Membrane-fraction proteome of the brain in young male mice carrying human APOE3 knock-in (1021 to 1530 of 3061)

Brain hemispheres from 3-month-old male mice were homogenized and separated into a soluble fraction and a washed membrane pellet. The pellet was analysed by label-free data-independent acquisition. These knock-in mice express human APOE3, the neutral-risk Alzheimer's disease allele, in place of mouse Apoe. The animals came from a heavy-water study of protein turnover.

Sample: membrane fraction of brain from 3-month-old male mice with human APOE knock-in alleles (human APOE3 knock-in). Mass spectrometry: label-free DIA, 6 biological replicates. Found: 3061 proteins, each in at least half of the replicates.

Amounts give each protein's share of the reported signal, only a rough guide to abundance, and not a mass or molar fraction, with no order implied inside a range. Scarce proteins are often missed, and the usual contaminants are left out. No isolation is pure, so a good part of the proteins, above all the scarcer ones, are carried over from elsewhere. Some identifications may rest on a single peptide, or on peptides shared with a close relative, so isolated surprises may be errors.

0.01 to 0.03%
ATP-binding cassette sub-family D member 3 (Abcd3); Phosphatidylserine lipase ABHD16A (Abhd16a); Complex I assembly factor ACAD9, mitochondrial (Acad9); Long-chain specific acyl-CoA dehydrogenase, mitochondrial (Acadl); Very long-chain specific acyl-CoA dehydrogenase, mitochondrial (Acadvl); ATP-citrate synthase (Acly); Fatty acid CoA ligase Acsl3 (Acsl3); AarF domain-containing protein kinase 1 (Adck1); Activator of 90 kDa heat shock protein ATPase homolog 1 (Ahsa1); Apical junction component 1 homolog (Ajm1); GTP:AMP phosphotransferase AK3, mitochondrial (Ak3); A-kinase anchor protein 5 (Akap5); Cytosolic 10-formyltetrahydrofolate dehydrogenase (Aldh1l1); Aldehyde dehydrogenase family 3 member A2 (Aldh3a2); Alpha-aminoadipic semialdehyde dehydrogenase (Aldh7a1); Alpha-1,3/1,6-mannosyltransferase ALG2 (Alg2); Ankyrin-1 (Ank1); AP-3 complex subunit beta-2 (Ap3b2); Adipocyte plasma membrane-associated protein (Apmap); Rho GTPase-activating protein 1 (Arhgap1); Rho GTPase-activating protein 44 (Arhgap44); Rho guanine nucleotide exchange factor 2 (Arhgef2); Actin-related protein 2/3 complex subunit 5 (Arpc5); Splicing regulator ARVCF (Arvcf); Outer mitochondrial transmembrane helix translocase (Atad1); BBSome complex member BBS1 (Bbs1); BTB/POZ domain-containing protein 17 (Btbd17); Carbonic anhydrase 14 (Ca14); Carbonic anhydrase 4 (Ca4).
Voltage-dependent R-type calcium channel subunit alpha-1E (Cacna1e); Voltage-dependent L-type calcium channel subunit beta-4 (Cacnb4); Voltage-dependent calcium channel gamma-2 subunit (Cacng2); Carbonyl reductase [NADPH] 1 (Cbr1); Cyclin-Y (Ccny); Cyclin-dependent kinase 5 (Cdk5); CUGBP Elav-like family member 2 (Celf2); Choline/ethanolaminephosphotransferase 1 (Cept1); Charged multivesicular body protein 4b (Chmp4b); Citron Rho-interacting kinase (Cit); CAP-Gly domain-containing linker protein 2 (Clip2); Clathrin light chain B (Cltb); Clusterin (Clu); UMP-CMP kinase (Cmpk1); Contactin-associated protein-like 2 (Cntnap2); Carnitine O-palmitoyltransferase 2, mitochondrial (Cpt2); Casein kinase II subunit alpha (Csnk2a1); C-terminal-binding protein 1 (Ctbp1); Cathepsin D (Ctsd); Cytochrome b5 (Cyb5a); NADH-cytochrome b5 reductase 1 (Cyb5r1); Cytoplasmic FMR1-interacting protein 1 (Cyfip1); CYFIP-related Rac1 interactor A (Cyria); DAZ-associated protein 1 (Dazap1); D-dopachrome decarboxylase (Ddt); Probable ATP-dependent RNA helicase DDX6 (Ddx6); Desmin (Des); Dehydrogenase/reductase SDR family member 1 (Dhrs1); GTP-binding protein Di-Ras2 (Diras2).
Disks large homolog 3 (Dlg3); Disks large-associated protein 3 (Dlgap3); Disks large-associated protein 4 (Dlgap4); DnaJ homolog subfamily A member 3, mitochondrial (Dnaja3); Cytoplasmic dynein 1 light intermediate chain 2 (Dync1li2); Enoyl-CoA delta isomerase 1, mitochondrial (Eci1); Elongation factor 1-beta (Eef1b); EF-hand domain-containing protein D2 (Efhd2); Protein EFR3 homolog B (Efr3b); Eukaryotic translation initiation factor 3 subunit F (Eif3f); Eukaryotic initiation factor 4A-III (Eif4a3); Eukaryotic translation initiation factor 4B (Eif4b); ELAV-like protein 2 (Elavl2); ELAV-like protein 4 (Elavl4); Mammalian ependymin-related protein 1 (Epdr1); Epoxide hydrolase 1 (Ephx1); Epsin-2 (Epn2); Ermin (Ermn); FAS-associated factor 2 (Faf2); Oxaloacetate tautomerase Fahd2a, mitochondrial (Fahd2a); Protein FAM241B (Fam241b); FERM, ARHGEF and pleckstrin domain-containing protein 1 (Farp1); Phenylalanine--tRNA ligase beta subunit (Farsb); Fatty acid synthase (Fasn); RNA 2'-O-methyltransferase FBLL1 (Fbll1); F-box only protein 41 (Fbxo41); Ferrochelatase, mitochondrial (Fech); Peptidyl-prolyl cis-trans isomerase FKBP8 (Fkbp8); Filamin-A (Flna).
Ferritin heavy chain (Fth1); Gamma-aminobutyric acid receptor subunit beta-3 (Gabrb3); Glutamate decarboxylase 1 (Gad1); Growth arrest-specific protein 7 (Gas7); Glutathione hydrolase 7 (Ggt7); Glutaredoxin-related protein 5, mitochondrial (Glrx5); Guanine nucleotide-binding protein G(i) subunit alpha-3 (Gnai3); Guanine nucleotide-binding protein G(I)/G(S)/G(O) subunit gamma-7 (Gng7); Glycerol-3-phosphate acyltransferase 4 (Gpat4); Glycerol-3-phosphate dehydrogenase 1-like protein (Gpd1l); G-protein coupled receptor family C group 5 member B (Gprc5b); Glutamate receptor ionotropic, delta-2 (Grid2); Beta-adrenergic receptor kinase 1 (Grk2); Glutathione S-transferase Mu 5 (Gstm5); Very-long-chain (3R)-3-hydroxyacyl-CoA dehydratase 3 (Hacd3); Hydroxyacyl-coenzyme A dehydrogenase, mitochondrial (Hadh); Hyaluronan and proteoglycan link protein 2 (Hapln2); 3-hydroxyisobutyryl-CoA hydrolase, mitochondrial (Hibch); Homer protein homolog 3 (Homer3); Estradiol 17-beta-dehydrogenase 11 (Hsd17b11); Inactive hydroxysteroid dehydrogenase-like protein 1 (Hsdl1); Basement membrane-specific heparan sulfate proteoglycan core protein (Hspg2); Heat shock protein 105 kDa (Hsph1); Inositol monophosphatase 1 (Impa1); Inositol polyphosphate-5-phosphatase A (Inpp5a); Integral membrane protein 2B (Itm2b); Junction plakoglobin (Jup); Calcium-activated potassium channel subunit alpha-1 (Kcnma1); BTB/POZ domain-containing protein KCTD16 (Kctd16).
Alpha-ketoglutarate dehydrogenase component 4 (Kgd4); KH domain-containing, RNA-binding, signal transduction-associated protein 1 (Khdrbs1); Kinesin heavy chain isoform 5C (Kif5c); Importin subunit beta-1 (Kpnb1); Serine beta-lactamase-like protein LACTB, mitochondrial (Lactb); Ragulator complex protein LAMTOR1 (Lamtor1); Prolow-density lipoprotein receptor-related protein 1 (Lrp1); Leucine-rich PPR motif-containing protein, mitochondrial (Lrpprc); Leucine-rich repeat-containing protein 7 (Lrrc7); Microtubule-actin cross-linking factor 1, isoforms 1/2/3/4 (Macf1); Dual specificity mitogen-activated protein kinase kinase 1 (Map2k1); Dual specificity mitogen-activated protein kinase kinase 4 (Map2k4); Serine/threonine-protein kinase MARK2 (Mark2); Mitofusin-2 (Mfn2); Misshapen-like kinase 1 (Mink1); Malectin (Mlec); Myeloid leukemia factor 2 (Mlf2); MOB-like protein phocein (Mob4); Myelin protein P0 (Mpz); Large ribosomal subunit protein bL12m (Mrpl12); Magnesium transporter MRS2 homolog, mitochondrial (Mrs2); NADH-ubiquinone oxidoreductase chain 2 (mt-Nd2); C-1-tetrahydrofolate synthase, cytoplasmic (Mthfd1); Monofunctional C1-tetrahydrofolate synthase, mitochondrial (Mthfd1l); Metaxin-1 (Mtx1); Myeloid-associated differentiation marker (Myadm); Myosin-11 (Myh11); Unconventional myosin-Id (Myo1d); Nucleosome assembly protein 1-like 1 (Nap1l1).
Neurobeachin (Nbea); Nucleolin (Ncl); NADH dehydrogenase [ubiquinone] 1 alpha subcomplex assembly factor 2 (Ndufaf2); NADH dehydrogenase [ubiquinone] iron-sulfur protein 5 (Ndufs5); LIM zinc-binding domain-containing Nebulette (Nebl); Puromycin-sensitive aminopeptidase (Npepps); Neuronal pentraxin receptor (Nptxr); Neurexin-1 (Nrxn1); 5'-nucleotidase domain-containing protein 3 (Nt5dc3); Ornithine aminotransferase, mitochondrial (Oat); OCIA domain-containing protein 1 (Ociad1); OCIA domain-containing protein 2 (Ociad2); UDP-N-acetylglucosamine--peptide N-acetylglucosaminyltransferase 110 kDa subunit (Ogt); Platelet-activating factor acetylhydrolase IB subunit beta (Pafah1b1); Propionyl-CoA carboxylase alpha chain, mitochondrial (Pcca); Propionyl-CoA carboxylase beta chain, mitochondrial (Pccb); Protein-L-isoaspartate(D-aspartate) O-methyltransferase (Pcmt1); Prenylcysteine oxidase 1 (Pcyox1); Prenylcysteine oxidase 1-like (Pcyox1l); cAMP and cAMP-inhibited cGMP 3',5'-cyclic phosphodiesterase 10A (Pde10a); High affinity cAMP-specific and IBMX-insensitive 3',5'-cyclic phosphodiesterase 8A (Pde8a); Chronophin (Pdxp); Glucose 1,6-bisphosphate synthase (Pgm2l1); Phosphatase and actin regulator 1 (Phactr1); Phytanoyl-CoA hydroxylase-interacting protein-like (Phyhipl); Phosphatidylinositol 4-phosphate 5-kinase type-1 gamma (Pip5k1c); Plexin-A4 (Plxna4); Inorganic pyrophosphatase (Ppa1); Peptidyl-prolyl cis-trans isomerase D (Ppid).
Protein phosphatase 1H (Ppm1h); Protein phosphatase 1 regulatory subunit 1B (Ppp1r1b); Protein phosphatase 1 regulatory subunit 7 (Ppp1r7); Serine/threonine-protein phosphatase 2A catalytic subunit beta isoform (Ppp2cb); Protein kinase C epsilon type (Prkce); Pre-mRNA-processing factor 19 (Prpf19); Proline-rich transmembrane protein 3 (Prrt3); Proteasome subunit alpha type-7 (Psma7); Proteasome subunit beta type-1 (Psmb1); Proteasome subunit beta type-2 (Psmb2); Paraspeckle component 1 (Pspc1); Polypyrimidine tract-binding protein 2 (Ptbp2); Prostaglandin E synthase 2 (Ptges2); Serine/threonine-protein phosphatase 2A activator (Ptpa); Tyrosine-protein phosphatase non-receptor type 5 (Ptpn5); Receptor-type tyrosine-protein phosphatase alpha (Ptpra); Receptor-type tyrosine-protein phosphatase delta (Ptprd); Transcriptional regulator protein Pur-beta (Purb); Uncharacterized protein C1orf198 homolog (Q8C3W1); Ras-related protein Rab-31 (Rab31); Ras-related protein Rab-33B (Rab33b); Ras-related protein Rab-35 (Rab35); Ras-related protein Rab-3D (Rab3d); Ras-related protein Rab-8B (Rab8b); Ras-related C3 botulinum toxin substrate 3 (Rac3); Rap1 GTPase-GDP dissociation stimulator 1 (Rap1gds1); Rap guanine nucleotide exchange factor 4 (Rapgef4); Retinol dehydrogenase 14 (Rdh14); Receptor expression-enhancing protein 2 (Reep2).
Regulator of G-protein signaling 7-binding protein (Rgs7bp); Regulating synaptic membrane exocytosis protein 1 (Rims1); Large ribosomal subunit protein eL20 (Rpl18a); Large ribosomal subunit protein eL19 (Rpl19); Large ribosomal subunit protein eL34 (Rpl34); Large ribosomal subunit protein eL36 (Rpl36); Large ribosomal subunit protein eL38 (Rpl38); Large ribosomal subunit protein uL2 (Rpl8); Small ribosomal subunit protein eS17 (Rps17); Small ribosomal subunit protein eS19 (Rps19); Small ribosomal subunit protein uS10 (Rps20); Small ribosomal subunit protein uS12 (Rps23); Small ribosomal subunit protein eS24 (Rps24); Regulatory-associated protein of mTOR (Rptor); Ras-related protein R-Ras2 (Rras2); Ryanodine receptor 2 (Ryr2); Sphingosine 1-phosphate receptor 1 (S1pr1); Scaffold attachment factor B1 (Safb); Small COPII coat GTPase SAR1A (Sar1a); Secretory carrier-associated membrane protein 3 (Scamp3); Secretogranin-2 (Scg2); Sodium channel regulatory subunit beta-1 (Scn1b); Sterol carrier protein 2 (Scp2); Seizure 6-like protein 2 (Sez6l2); Splicing factor 3B subunit 2 (Sf3b2); Splicing factor 3B subunit 3 (Sf3b3); SH3 and multiple ankyrin repeat domains protein 1 (Shank1); Protein shisa-4 (Shisa4); Solute carrier family 12 member 6 (Slc12a6).
Tricarboxylate transport protein, mitochondrial (Slc25a1); Mitochondrial adenyl nucleotide antiporter SLC25A23 (Slc25a23); Mitochondrial nicotinamide adenine dinucleotide transporter SLC25A51 (Slc25a51); Long-chain fatty acid transport protein 4 (Slc27a4); U1 small nuclear ribonucleoprotein A (Snrpa); Small nuclear ribonucleoprotein-associated protein B (Snrpb); Small nuclear ribonucleoprotein G (Snrpg); NHP2-like protein 1 (Snu13); Sorbin and SH3 domain-containing protein 2 (Sorbs2); Spectrin beta chain, erythrocytic (Sptb); Serine/arginine-rich splicing factor 4 (Srsf4); Lupus La protein homolog (Ssb); Hsc70-interacting protein (St13); Striatin (Strn); Syntaxin-binding protein 5 (Stxbp5); Synapsin-3 (Syn3); Synaptojanin-2-binding protein (Synj2bp); Synaptotagmin-3 (Syt3); Serine/threonine-protein kinase TAO1 (Taok1); TBC1 domain family member 10B (Tbc1d10b); Mitochondrial import inner membrane translocase subunit Tim22 (Timm22); Tight junction protein 2 (Tjp2); Transketolase-like protein 1 (Tktl1); Transmembrane emp24 domain-containing protein 10 (Tmed10); Transmembrane protein 126A (Tmem126a); Transmembrane protein 14C (Tmem14c); Novel acetylcholine receptor chaperone (Tmem35a); Thioredoxin-related transmembrane protein 2 (Tmx2); Thioredoxin-related transmembrane protein 4 (Tmx4).
TOM1-like protein 2 (Tom1l2); Mitochondrial import receptor subunit TOM20 homolog (Tomm20); Mitochondrial import receptor subunit TOM40 homolog (Tomm40); Nucleoprotein TPR (Tpr); Tumor protein p63-regulated gene 1-like protein (Tprg1l); Transformer-2 protein homolog beta (Tra2b); Trafficking protein particle complex subunit 3 (Trappc3); Tripartite motif-containing protein 2 (Trim2); Transcription intermediary factor 1-beta (Trim28); Thiosulfate sulfurtransferase (Tst); Twinfilin-1 (Twf1); (E3-independent) E2 ubiquitin-conjugating enzyme UBE2O (Ube2o); Cytochrome b-c1 complex subunit 6, mitochondrial (Uqcrh); Ubiquitin carboxyl-terminal hydrolase 9X (Usp9x); Valine--tRNA ligase (Vars1); Vacuolar protein sorting-associated protein 4A (Vps4a); Actin-binding protein WASF3 (Wasf3); WD repeat-containing protein 37 (Wdr37); WD repeat-containing protein 47 (Wdr47).

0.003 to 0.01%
Iron-sulfur clusters transporter ABCB7, mitochondrial (Abcb7); Actin-binding LIM protein 1 (Ablim1); Medium-chain specific acyl-CoA dehydrogenase, mitochondrial (Acadm); Low molecular weight phosphotyrosine protein phosphatase (Acp1); Adenylate cyclase type 9 (Adcy9); Alcohol dehydrogenase class-3 (Adh5); Arf-GAP with GTPase, ANK repeat and PH domain-containing protein 2 (Agap2); Arf-GAP with GTPase, ANK repeat and PH domain-containing protein 3 (Agap3); 1-acyl-sn-glycerol-3-phosphate acyltransferase alpha (Agpat1); 1-acyl-sn-glycerol-3-phosphate acyltransferase gamma (Agpat3); Putative adenosylhomocysteinase 3 (Ahcyl2); Aldehyde dehydrogenase 1A1 (Aldh1a1); THO complex subunit 4 (Alyref); Acidic leucine-rich nuclear phosphoprotein 32 family member A (Anp32a); Annexin A2 (Anxa2); Brefeldin A-inhibited guanine nucleotide-exchange protein 2 (Arfgef2); Armadillo repeat-containing protein 10 (Armc10); Armadillo repeat-containing protein 6 (Armc6); Beta-arrestin-1 (Arrb1); Aspartoacylase (Aspa); Renin receptor (Atp6ap2); Bcl-2-like protein 13 (Bcl2l13); Breakpoint cluster region protein (Bcr); Mitochondrial chaperone BCS1 (Bcs1l); Serine/threonine-protein kinase BRSK1 (Brsk1); Complement C1q subcomponent subunit B (C1qb).
Phospholipid transfer protein C2CD2L (C2cd2l); Calcium-binding protein 39 (Cab39); Voltage-dependent calcium channel subunit alpha-2/delta-3 (Cacna2d3); Calcium/calmodulin-dependent protein kinase type IV (Camk4); Peripheral plasma membrane protein CASK (Cask); Centrosomal protein of 152 kDa (Cep152); Chromodomain-helicase-DNA-binding protein 4 (Chd4); Calcineurin B homologous protein 1 (Chp1); Creatine kinase M-type (Ckm); CLIP-associating protein 1 (Clasp1); Clavesin-1 (Clvs1); Connector enhancer of kinase suppressor of ras 2 (Cnksr2); Connector enhancer of kinase suppressor of ras 3 (Cnksr3); Ciliary neurotrophic factor receptor subunit alpha (Cntfr); Coatomer subunit alpha (Copa); Coatomer subunit beta (Copb1); Cytochrome c oxidase subunit 6A1, mitochondrial (Cox6a1); Carboxypeptidase M (Cpm); Copine-4 (Cpne4); Copine-5 (Cpne5); Cleavage and polyadenylation specificity factor subunit 6 (Cpsf6); Casein kinase I isoform delta (Csnk1d); Catenin delta-1 (Ctnnd1); Cortactin-binding protein 2 (Cttnbp2); Serine/threonine-protein kinase DCLK2 (Dclk2); Dynactin subunit 3 (Dctn3).
DNA damage-binding protein 1 (Ddb1); Diacylglycerol kinase iota (Dgki); Dihydroorotate dehydrogenase (quinone), mitochondrial (Dhodh); DnaJ homolog subfamily A member 1 (Dnaja1); DnaJ homolog subfamily B member 2 (Dnajb2); Destrin (Dstn); Cytoplasmic dynein 1 intermediate chain 2 (Dync1i2); Enoyl-CoA delta isomerase 2 (Eci2); Elongation factor 1-delta (Eef1d); 116 kDa U5 small nuclear ribonucleoprotein component (Eftud2); Eukaryotic translation initiation factor 3 subunit I (Eif3i); ELAV-like protein 3 (Elavl3); Epsin-1 (Epn1); Eukaryotic peptide chain release factor subunit 1 (Etf1); Tissue factor (F3); Protein FAM177A1 (Fam177a1); rRNA 2'-O-methyltransferase fibrillarin (Fbl); Formin-2 (Fmn2); DOMON domain-containing protein FRRS1L (Frrs1l); Far upstream element-binding protein 1 (Fubp1); Tyrosine-protein kinase Fyn (Fyn); Gamma-aminobutyric acid type B receptor subunit 1 (Gabbr1); Glycine--tRNA ligase (Gars1); Glyoxalase domain-containing protein 4 (Glod4); Guanine nucleotide-binding protein G(t) subunit alpha-2 (Gnat2); G-protein coupled receptor 37-like 1 (Gpr37l1).
Growth factor receptor-bound protein 2 (Grb2); Glyoxylate reductase/hydroxypyruvate reductase (Grhpr); Metabotropic glutamate receptor 1 (Grm1); Metabotropic glutamate receptor 2 (Grm2); Glycogen synthase kinase-3 alpha (Gsk3a); Glycogen synthase kinase-3 beta (Gsk3b); Histone H1.1 (H1-1); Hydroxyacylglutathione hydrolase, mitochondrial (Hagh); Hyaluronan and proteoglycan link protein 1 (Hapln1); Hyaluronan and proteoglycan link protein 4 (Hapln4); Histone deacetylase 2 (Hdac2); High mobility group protein HMG-I/HMG-Y (Hmga1); High mobility group protein B1 (Hmgb1); Heterogeneous nuclear ribonucleoprotein F (Hnrnpf); Serine protease HTRA2, mitochondrial (Htra2); Hyccin 2 (Hycc2); Isocitrate dehydrogenase [NADP] cytoplasmic (Idh1); Immunoglobulin superfamily member 21 (Igsf21); Integrin beta-1 (Itgb1); Inositol-trisphosphate 3-kinase A (Itpka); Intersectin-1 (Itsn1); Isovaleryl-CoA dehydrogenase, mitochondrial (Ivd); Lysine--tRNA ligase (Kars1); A-type voltage-gated potassium channel KCND2 (Kcnd2); Keratin, type II cytoskeletal 8 (Krt8); Lysosome-associated membrane glycoprotein 1 (Lamp1).
Glutathione S-transferase LANCL1 (Lancl1); Protein ERGIC-53 (Lman1); Endoplasmic reticulum junction formation protein lunapark (Lnpk); Leucine-rich repeat-containing protein 4B (Lrrc4b); MAP kinase-activating death domain protein (Madd); Microtubule-associated protein 1 light chain 3 beta (Map1lc3b); Microtubule-associated protein 1S (Map1s); MAP7 domain-containing protein 1 (Map7d1); Mitogen-activated protein kinase 10 (Mapk10); Mitogen-activated protein kinase 3 (Mapk3); Microtubule-associated protein RP/EB family member 2 (Mapre2); Serine/threonine-protein kinase MARK1 (Mark1); NAD-dependent malic enzyme, mitochondrial (Me2); NADP-dependent malic enzyme, mitochondrial (Me3); Enoyl-[acyl-carrier-protein] reductase, mitochondrial (Mecr); [F-actin]-monooxygenase MICAL3 (Mical3); MICOS complex subunit MIC13 (Micos13); Membrane protein MLC1 (Mlc1); Mannose-P-dolichol utilization defect 1 protein (Mpdu1); Ras-related protein M-Ras (Mras); Myotrophin (Mtpn); Myosin-14 (Myh14); Nucleosome assembly protein 1-like 4 (Nap1l4); NAD(P)H-hydrate epimerase (Naxe); NCK-interacting protein with SH3 domain (Nckipsd); Ephexin-1 (Ngef).
BOS complex subunit NOMO1 (Nomo1); Nucleolar protein 56 (Nop56); RNA-binding protein Nova-2 (Nova2); Cleavage and polyadenylation specificity factor subunit 5 (Nudt21); Obg-like ATPase 1 (Ola1); Oxysterol-binding protein-related protein 8 (Osbpl8); 3-oxoacyl-[acyl-carrier-protein] synthase, mitochondrial (Oxsm); Proliferation-associated protein 2G4 (Pa2g4); Protein-arginine deiminase type-2 (Padi2); [Pyruvate dehydrogenase (acetyl-transferring)] kinase isozyme 1, mitochondrial (Pdk1); [Pyruvate dehydrogenase [acetyl-transferring]]-phosphatase 1, mitochondrial (Pdp1); ATP-dependent 6-phosphofructokinase, liver type (Pfkl); Glycerol-3-phosphate phosphatase (Pgp); Membrane-associated progesterone receptor component 2 (Pgrmc2); Phosphatidylinositol transfer protein alpha isoform (Pitpna); Membrane-associated phosphatidylinositol transfer protein 1 (Pitpnm1); Plakophilin-4 (Pkp4); Polyisoprenoid diphosphate/phosphate phosphohydrolase PLPP6 (Plpp6); Inorganic pyrophosphatase 2, mitochondrial (Ppa2); Protein phosphatase methylesterase 1 (Ppme1); Serine/threonine-protein phosphatase 2A 56 kDa regulatory subunit gamma isoform (Ppp2r5c); Serine/threonine-protein phosphatase 2A 56 kDa regulatory subunit epsilon isoform (Ppp2r5e); cAMP-dependent protein kinase type I-alpha regulatory subunit (Prkar1a); cAMP-dependent protein kinase type I-beta regulatory subunit (Prkar1b); Glucosidase 2 subunit beta (Prkcsh); Peripherin (Prph).
Proteasome subunit alpha type-1 (Psma1); Proteasome subunit beta type-5 (Psmb5); Proteasome subunit beta type-6 (Psmb6); Ras-related protein Rab-39B (Rab39b); Ras-related protein Rab-9B (Rab9b); RasGAP-activating-like protein 1 (Rasal1); Histone-binding protein RBBP4 (Rbbp4); RNA binding protein fox-1 homolog 1 (Rbfox1); RNA-binding protein 3 (Rbm3); RNA-binding protein 39 (Rbm39); Raftlin-2 (Rftn2); Roundabout homolog 2 (Robo2); Large ribosomal subunit protein uL16 (Rpl10); Large ribosomal subunit protein uL3 (Rpl3); Large ribosomal subunit protein eL30 (Rpl30); RNA transcription, translation and transport factor protein (RTRAF); Serine--tRNA ligase, cytoplasmic (Sars1); Secretory carrier-associated membrane protein 4 (Scamp4); Sodium channel protein type 1 subunit alpha (Scn1a); Secernin-1 (Scrn1); Leukocyte elastase inhibitor A (Serpinb1a); Splicing factor 3B subunit 1 (Sf3b1); Protein shisa-7 (Shisa7); Signal-induced proliferation-associated 1-like protein 1 (Sipa1l1); Monocarboxylate transporter 1 (Slc16a1); Mitochondrial outer membrane protein SLC25A46 (Slc25a46).
Zinc transporter ZIP10 (Slc39a10); Choline transporter-like protein 2 (Slc44a2); Sodium/hydrogen exchanger 1 (Slc9a1); Sphingomyelin phosphodiesterase 3 (Smpd3); Staphylococcal nuclease domain-containing protein 1 (Snd1); U5 small nuclear ribonucleoprotein 200 kDa helicase (Snrnp200); Small nuclear ribonucleoprotein Sm D1 (Snrpd1); Alpha-1-syntrophin (Snta1); Sorting nexin-12 (Snx12); Sorbin and SH3 domain-containing protein 1 (Sorbs1); SLIT-ROBO Rho GTPase-activating protein 3 (Srgap3); Serine/arginine-rich splicing factor 10 (Srsf10); Serine/arginine-rich splicing factor 2 (Srsf2); Translocon-associated protein subunit alpha (Ssr1); Stromal interaction molecule 1 (Stim1); Striatin-3 (Strn3); Protein stum homolog (Stum); Syntaxin-binding protein 2 (Stxbp2); Syntaxin-binding protein 3 (Stxbp3); Syntaxin-binding protein 5-like (Stxbp5l); Transferrin receptor protein 1 (Tfrc); Protein THEM6 (Them6); Thimet oligopeptidase (Thop1); Mitochondrial import inner membrane translocase subunit Tim29 (Timm29); Mitochondrial import inner membrane translocase subunit TIM44 (Timm44); Transmembrane emp24 domain-containing protein 9 (Tmed9).
Transmembrane protein 256 (Tmem256); Tenascin (Tnc); Traf2 and NCK-interacting protein kinase (Tnik); Tumor protein D54 (Tpd52l2); Translationally-controlled tumor protein (Tpt1); Transformer-2 protein homolog alpha (Tra2a); Heat shock protein 75 kDa, mitochondrial (Trap1); Tripartite motif-containing protein 3 (Trim3); Tetraspanin-2 (Tspan2); Splicing factor U2AF 65 kDa subunit (U2af2); Ubiquitin-conjugating enzyme E2 D3 (Ube2d3); Ubiquilin-2 (Ubqln2); General vesicular transport factor p115 (Uso1); Ubiquitin carboxyl-terminal hydrolase 46 (Usp46); Protein VAC14 homolog (Vac14); Synaptic vesicle membrane protein VAT-1 homolog-like (Vat1l); Vacuolar protein sorting-associated protein 29 (Vps29); Vacuolar protein sorting-associated protein 45 (Vps45); Tryptophan--tRNA ligase, cytoplasmic (Wars1); WD repeat-containing protein 13 (Wdr13); Tyrosine--tRNA ligase, cytoplasmic (Yars1); Synaptobrevin homolog YKT6 (Ykt6).